RanBD1 domain-containing protein (RANBP1), Chlorocebus sabaeus

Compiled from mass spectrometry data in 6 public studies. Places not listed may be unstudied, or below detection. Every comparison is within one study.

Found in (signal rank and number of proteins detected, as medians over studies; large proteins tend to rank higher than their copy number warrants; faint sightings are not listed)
COS-7 cells: rank 790 of 7900 (1 study)
Vero E6 cells (Chlorocebus sabaeus with Severe acute respiratory syndrome coronavirus 2): rank 620 of 4300 (5 studies, 370 to 2400)
Vero E6 cells: rank 1900 of 5100 (2 studies, 1400 to 2400)